**FAM110C – Protein FAM110C, Homo sapiens**

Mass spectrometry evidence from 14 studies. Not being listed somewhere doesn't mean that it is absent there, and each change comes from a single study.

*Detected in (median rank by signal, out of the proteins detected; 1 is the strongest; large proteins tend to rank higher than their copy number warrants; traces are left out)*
- Jurkat cells | rank 4900 of 7500 (1 study)
- skin organoid epidermis | rank 4800 of 7100 (1 study)

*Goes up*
- covalent PIN1 inhibitor CL41 vs DMSO — cultured human cells — 1.3× (n=2)
- covalent PIN1 inhibitor CL71 vs DMSO — cultured human cells — 1.6× (n=2)
- auxin-induced UPF1 depletion (24 h) vs DMSO — human HCT116 cells with auxin-inducible degron-tagged UPF1 — 1.6× (n=4)
- lesional vs non-lesional skin of psoriasis patients — laser-microdissected inner epidermis (excluding stratum corneum) of human skin biopsies — 2.1× (n=8)

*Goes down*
- ancestral SARS-CoV-2 (7 days) vs not infected — human Calu-3 lung adenocarcinoma cells — 1.4× (n=3)
- alpha variant SARS-CoV-2 (7 days) vs not infected — human Calu-3 lung adenocarcinoma cells — 1.4× (n=3)
- invasive carcinoma vs FOXJ1-negative epithelium — laser-microdissected epithelial cells from human fallopian tube lesions and high-grade serous carcinoma — 1.7× (n=6)
- CB039 (24 h) vs DMSO — human HCT-116 colon cancer cells — quantified only in DMSO (n=4)
- day 3 of neuronal differentiation vs undifferentiated iPSCs — human KOLF2.1J iPSCs differentiated into neurons in culture — quantified only in day 0 (n=5)

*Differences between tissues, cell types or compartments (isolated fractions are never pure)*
- FOXJ1-positive vs FOXJ1-negative epithelium — laser-microdissected epithelial cells from human fallopian tube lesions and high-grade serous carcinoma — 1.5× lower (n=25)

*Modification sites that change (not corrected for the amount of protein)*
- S202 phosphorylation (Q1W6H9): cisplatin for 24 h vs untreated, V5-CT45 cells — human OVCAR5 ovarian cancer cells — 2× lower (n=4)
- S202 phosphorylation (Q1W6H9): 4 days vs 0 min of differentiation — human pluripotent stem cells differentiating into cerebral organoids — 1.5× lower (n=4)
- S202 phosphorylation (Q1W6H9): MRTX1257 (72 h) vs DMSO — human SW837 colorectal cancer cells — 1.3× higher (n=4)
- S241 phosphorylation (Q1W6H9): activation for 6 h vs unstimulated — human Jurkat T cells — 1.7× lower (n=3)
- S241 phosphorylation (Q1W6H9): cisplatin for 24 h vs untreated, V5-CT45 cells — human OVCAR5 ovarian cancer cells — 1.8× lower (n=4)
- S99 phosphorylation (Q1W6H9): 10% serum (10 min) vs untreated — human BT-474 cells — 2.4× lower (n=4)
- S99 phosphorylation (Q1W6H9): 10% serum (10 min) vs untreated — human HaCaT cells — 2.1× lower (n=4)